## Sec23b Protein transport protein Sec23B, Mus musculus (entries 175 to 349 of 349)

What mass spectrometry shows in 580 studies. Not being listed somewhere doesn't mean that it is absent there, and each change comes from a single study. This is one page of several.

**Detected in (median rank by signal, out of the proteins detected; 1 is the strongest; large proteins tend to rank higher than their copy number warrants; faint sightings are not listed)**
* pre-B cells	#1300 of 3000 (2 studies, 1000 to 1700)
* CGR8 cells	#1900 of 6000 (1 study)
* liver	#1800 of 5100 (81 studies, middle half 1300 to 2000)
* skin	#1800 of 5400 (2 studies, 1700 to 1900)
* visceral adipose tissue	#2000 of 6300 (2 studies, 1800 to 2200)
* cardiac outflow tract	#2000 of 6200 (1 study)
* peritoneal exudate cells	#1700 of 4700 (1 study)
* kidney abscess (Mus musculus with Staphylococcus aureus)	#1200 of 2100 (1 study)
* hepatocytes	#1800 of 4900 (4 studies, 900 to 3500)
* kidney tubules	#2000 of 6100 (2 studies)
* brown adipose tissue	#1900 of 5300 (6 studies, 1400 to 2800)
* forearm bone	#2000 of 6400 (1 study)
* liver-recruited macrophages	#1800 of 4600 (1 study)
* glomerulus	#1900 of 5100 (4 studies, 1600 to 2400)
* tenocytes	#2100 of 6200 (1 study)
* splenic red pulp macrophages	#2100 of 6400 (1 study)
* reticulocytes	#1200 of 2000 (1 study)
* skin fibroblasts	#1900 of 5400 (1 study)
* GT1-7 cells	#1600 of 3700 (1 study)
* bone marrow neutrophils	#1700 of 4000 (3 studies, 1100 to 2500)
* mesangial cells	#1600 of 3500 (1 study)
* 3T3-L1 adipocytes	#1400 of 3000 (1 study)
* leukemia stem cells	#2100 of 6100 (2 studies, 2000 to 2200)
* lung neutrophils	#1700 of 4000 (2 studies, 1300 to 2000)
* pancreatic cancer cells	#2200 of 7100 (1 study)
* NSC-34 cells	#2100 of 6300 (1 study)
* tail tendon	#1300 of 2300 (1 study)
* astrocytes	#2200 of 6800 (2 studies, 810 to 3600)
* tendon	#1300 of 2300 (1 study)
* colon crypt stem cells	#1100 of 1600 (1 study)
* subcutaneous adipose tissue	#2100 of 6200 (2 studies, 1900 to 2400)
* hematopoietic progenitor cells	#2200 of 6600 (1 study)
* synovial fluid cells	#1500 of 3100 (1 study)
* C2C12 myoblasts	#1100 of 1700 (1 study)
* calvaria	#1800 of 4600 (1 study)
* colon epithelium (Mus musculus with Citrobacter rodentium)	#2200 of 6300 (1 study)
* pelvis	#2100 of 6100 (1 study)
* C2C12 myotubes	#1700 of 3800 (3 studies, 1500 to 1700)
* muscle stem cells	#2100 of 5900 (2 studies, 2000 to 2200)
* Th17 cells	#1900 of 4600 (2 studies, 1200 to 2600)
* monocytic MDSCs	#1200 of 1900 (1 study)
* marginal zone B cells	#2000 of 4900 (1 study)
* splenic marginal zone B cells	#2000 of 4900 (1 study)
* dorsal root ganglion	#2500 of 7900 (3 studies, 1800 to 3100)
* forebrain	#2600 of 7600 (1 study)
* calvarial osteoblasts	#2200 of 4800 (1 study)
* mast cells	#2500 of 6600 (1 study)
* testis	#2600 of 6600 (6 studies, 1400 to 3500)
* nucleus pulposus	#2100 of 4300 (1 study)
* cortical neurons	#2600 of 6200 (4 studies, 1900 to 3900)
* lymph node fibroblastic reticular cells	#1700 of 2800 (1 study)
* midbrain	#2400 of 5100 (1 study)
* epididymal white adipose tissue	#2500 of 5500 (4 studies, 1400 to 3100)
* NCU10K cells	#2000 of 3600 (1 study)
* pluripotent stem cells	#2900 of 7000 (1 study)
* cortical GFP-negative cells	#2200 of 3900 (2 studies, 2100 to 2200)
* cortico-hippocampal neurons	#2100 of 3800 (1 study)
* spinal cord neural stem cells	#2500 of 5400 (1 study)
* Hoxb8-derived neutrophils	#2200 of 3900 (1 study)
* femur	#2800 of 6200 (1 study)
* blood basophils	#2200 of 3700 (1 study)
* Y1 cells	#2100 of 3400 (1 study)
* intestinal crypts	#2300 of 4100 (1 study)
* neural retina	#2900 of 6200 (2 studies, 2400 to 3400)
* hippocampus	#3000 of 6500 (11 studies, middle half 2500 to 3800)
* retina	#2900 of 6100 (5 studies, 1600 to 4200)
* gonadal adipose tissue	#3000 of 6400 (1 study)
* cerebellum	#3000 of 6600 (5 studies, 2100 to 3200)
* quadriceps muscle	#2400 of 4000 (1 study)
* adipose tissue	#3100 of 6500 (1 study)
* subcutaneous white adipose tissue	#3000 of 6100 (3 studies, 2400 to 3200)
* corpus callosum	#2700 of 5100 (2 studies, 2700 to 2800)
* hypothalamus	#3100 of 6300 (3 studies, 1300 to 3700)
* hippocampal neurons	#3400 of 7300 (2 studies, 3300 to 3400)
* cerebral cortex	#3300 of 6900 (6 studies, 1200 to 4900)
* spinal cord stem cell cultures	#2800 of 4900 (1 study)
* thalamus	#3800 of 8800 (1 study)
* KPK cells	#2500 of 3700 (1 study)
* round spermatids	#3200 of 6100 (2 studies, 2900 to 3500)
* blastocyst	#2700 of 4400 (3 studies, 1900 to 3900)
* heart	#3200 of 6200 (4 studies, 2800 to 3700)
* aorta	#2900 of 4800 (1 study)
* sciatic nerve	#3400 of 6700 (4 studies, 920 to 4000)
* cardiomyocytes	#3200 of 5800 (2 studies, 2300 to 4000)
* brain	#3500 of 6700 (18 studies, middle half 3100 to 4100)
* forebrain excitatory neurons	#3000 of 4700 (1 study)
* right atrium	#3300 of 5500 (1 study)
* right ventricle	#3100 of 4900 (1 study)
* left atrium	#3300 of 5500 (1 study)
* heart left ventricle	#3200 of 5100 (2 studies, 3100 to 3400)
* left ventricle	#3400 of 4900 (3 studies, 3000 to 3700)
* striatum	#4200 of 7200 (4 studies, 2700 to 4900)
* prefrontal cortex	#4100 of 6300 (2 studies, 4000 to 4200)
* diaphragm	#4200 of 6100 (1 study)
* primary neurons	#5300 of 9200 (1 study)

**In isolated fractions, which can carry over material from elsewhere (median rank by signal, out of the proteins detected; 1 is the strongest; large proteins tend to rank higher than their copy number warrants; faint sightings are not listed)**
* MH-S cells, extracellular vesicles	#470 of 4300 (1 study)
* pancreatic cancer cells, culture medium	#420 of 2800 (1 study)
* bone marrow-derived macrophages, phagosomes	#380 of 2100 (1 study)
* small intestine, extracellular vesicles	#260 of 900 (1 study)
* Engelbreth-Holm-Swarm sarcoma, extracellular matrix	#350 of 1600 (1 study)
* E0771 LM2 cells, plasma membrane	#580 of 3300 (1 study)
* intestinal organoids, mitochondria	#550 of 2700 (1 study)
* bone marrow, cytoplasm	#940 of 7300 (1 study)
* MC38 cells, culture medium	#460 of 1800 (1 study)
* J774 macrophages, light membranes	#680 of 3100 (1 study)
* liver, extracellular matrix	#650 of 2800 (1 study)
* C2C12 cells, cytoplasm	#1000 of 6900 (1 study)
* bone marrow, membranes	#1200 of 8500 (1 study)
* iKras PDAC cells, OOPS organic phase	#670 of 2800 (1 study)
* stem cells, chromatin	#880 of 4600 (1 study)
* SCLC cells, extracellular vesicles	#640 of 2300 (1 study)
* cancer-associated fibroblasts, culture medium	#840 of 3400 (1 study)
* pancreas, soluble fraction	#930 of 4000 (1 study)
* embryonic stem cells, nuclear extract	#940 of 3800 (1 study)
* primary myoblasts, cytoplasm	#960 of 3800 (1 study)
* T-cell blasts, exosomes	#870 of 3100 (1 study)
* bone marrow neutrophils, neutrophil extracellular traps	#1100 of 4600 (1 study)
* mesothelial cells, membranes	#1300 of 6000 (1 study)
* brain endothelial cells, extracellular vesicles	#1200 of 4900 (1 study)
* lung, nuclear extract	#1500 of 7400 (1 study)
* liver, cytoplasm	#1500 of 6600 (1 study)
* kidney, nuclear extract	#1900 of 7200 (1 study)
* liver, nuclear extract	#2000 of 6500 (1 study)
* brain microvessels, microvascular fragments	#2500 of 9100 (1 study)

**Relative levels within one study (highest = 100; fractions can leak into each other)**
* liver 100, kidney 88, brain 34
* thymus 100, spleen 73, lung 43, kidney 13
* liver 100, kidney 95, brain 50
* stomach 100, large intestine 92, bone marrow 78, spleen 71, down to brain 24
* paw skin 100, dorsal root ganglion 40, sciatic nerve 24, dorsal spinal cord 23
* fractions of neural stem cells: cytosol 100, whole 78, nucleus 29
* fractions of 4T1 cells: large extracellular vesicles 100, 2800 g pellet 81, blebbisomes 49, small extracellular vesicles 46, down to motile vesicles 29

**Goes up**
* blastocysts from C57BL/6J female x PWK/PhJ male mice, cultured in vitro from 8-cell embryos vs full-grown oocytes of C57BL/6J female mice; blastocyst vs full-grown oocyte: quantified only in Blastocyst (n=2)
* C2C12 mouse myotubes; sorafenib vs DMSO: 1.6× (n=3)
* decellularized extracellular matrix of colon from mice; DSS colitis day 10 vs healthy: 1.8× (n=5)
* decellularized extracellular matrix of colon from mice; DSS colitis day 80 vs healthy: 3.3× (n=5)
* corpus callosum of mice; lysolecithin lesion at 7 dpi vs no injection: 1.6× (n=4)
* epididymal visceral white adipose tissue of mice; 8 weeks high-fat diet vs 8 weeks regular chow: 4.3× (n=5)
* epididymal visceral white adipose tissue of mice; 4 weeks high-fat diet then 4 weeks chow vs 8 weeks regular chow: 3.7× (n=5)
* medium conditioned for 24 h by gonadal white adipose tissue adipocytes from high-fat-diet-fed mice; medium from Atg7 knockout adipocytes vs medium from wild type adipocytes, both on high-fat diet: 2× (n=4)
* hearts of mice; Rbm20-R636Q homozygous (DCM) vs wild type, both given PBS: 1.5× (n=4)
* cultured primary mouse mast cells; IgE, IL-4 and IL-33 vs untreated: 1.7× (n=4)
* mouse NIH-3T3 fibroblasts; valinomycin vs vehicle: 2× (n=3)
* sorted blood reticulocytes of mice; Ube2h conditional knockout (Vav1-Cre) vs wild type: 1.5× (n=3)
* sorted blood reticulocytes of mice; Maea conditional knockout (Vav1-Cre) vs wild type: 1.8× (n=2)
* right ventricle of mice; Pkp2 conditional knockout vs control: 1.5× (n=5)
* testes of adult mice; Mov10l1 conditional knockout vs littermate control: 1.6× (n=5)

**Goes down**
* secreted proteins in concentrated culture supernatant of mouse 9091 pancreatic cancer cells; trametinib plus nintedanib (3 days) vs untreated: 1.5× (n=3)
* cultured dorsal root ganglion explants of adult wild-type mice; oxaliplatin (50 uM, 48 h) vs vehicle: 1.5× (n=4)
* mouse embryonic fibroblasts and early iPSC colonies during reprogramming with Yamanaka factors; CYLD-deficient vs wild-type, day 3 of reprogramming: 1.9× (n=3)
* mouse embryonic fibroblasts and early iPSC colonies during reprogramming with Yamanaka factors; CYLD-deficient vs wild-type, day 4 of reprogramming: 2.1× (n=3)
* conditioned Opti-MEM medium (secretome) of doxycycline-induced Cas9 mouse embryonic fibroblasts; Dmxl1 and Dmxl2 double knockout vs control sgRNA: 2.2× (n=5)
* liver of mice; liver-specific Lonp1 knockout vs wild type: 1.7× (n=3)
* mouse NIH-3T3 fibroblasts; valinomycin with oleic acid vs valinomycin alone: 3.1× (n=3)
* pancreatic islets of female mice; beta-cell Vps41 knockout vs floxed control: 1.7× (n=3)
* sciatic nerve of C57BL/6J mice; 14-week-old vs 4-week-old females: 1.5× (n=3)

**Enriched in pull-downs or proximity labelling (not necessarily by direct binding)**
* chromatin immunoprecipitates from formaldehyde-crosslinked kidney of C57BL/6N mice; HNF1B pull-down vs IgG control: 3.6× (n=4)

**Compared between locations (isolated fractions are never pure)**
* extracellular vesicles from mouse 4T1 breast cancer cells; MoVes vs large EVs: 4× lower (n=3)
* Mus musculus; isolated brain endothelial cells vs full brain tissue: 3.1× higher (n=4)
* Mus musculus; cerebellum vs frontal cortex: 1.8× higher (n=8)
* Mus musculus; secretory progenitors and deep crypt secretory cells vs stem cells: 2.4× higher (n=3)
* Mus musculus; GFP-positive interneurons vs GFP-negative cells, both sham: 4.7× higher (n=6)
* Mus musculus; distal vs proximal colon epithelium: 1.7× lower (n=4)
* Mus musculus; dorsal spinal cord vs dorsal root ganglia: 1.7× lower (n=6)
* Mus musculus; kidney vs brain: 2.6× higher (n=2)
* Mus musculus; kidney vs brain: 1.8× higher (n=2)
* Mus musculus; liver vs brain: 3× higher (n=2)
* Mus musculus; liver vs brain: 2× higher (n=2)
* Mus musculus; lung vs kidney: 2.3× higher (n=3)
* Mus musculus; mesangial cells vs endothelial cells: 1.6× lower (n=5)
* mouse neural stem cells; nucleus vs whole cell input: 2.7× lower (n=4)
* mouse neural stem cells; nucleus vs cytosol: 3.5× lower (n=4)
* Mus musculus; epithelial cell-enriched fraction vs whole jejunum tissue: 1.6× lower (n=9)
* Mus musculus T-cell blasts; TIS vs parental cell lysate: 1.6× lower (n=3)
* Mus musculus T-cell blasts; exosomes vs parental cell lysate: 2.5× higher (n=3)
* Mus musculus T-cell blasts; exosomes vs parental cell lysate: 1.9× higher (n=3)